**CYP51A1, Cytochrome P450 family 51 subfamily A member 1, Chlorocebus sabaeus [A0A0D9RJE4]**

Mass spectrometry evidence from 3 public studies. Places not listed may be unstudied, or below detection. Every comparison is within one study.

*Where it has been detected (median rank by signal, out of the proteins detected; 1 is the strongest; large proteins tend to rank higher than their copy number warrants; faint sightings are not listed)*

- COS-7 cells — rank 1000 of 7900 (1 study)
- Vero E6 cells (Chlorocebus sabaeus with Severe acute respiratory syndrome coronavirus 2) — rank 1600 of 4300 (2 studies)

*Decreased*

- SARS-CoV-2 infection (24 h) vs mock, in Vero E6 African green monkey kidney cells: 1.6-fold (n=3)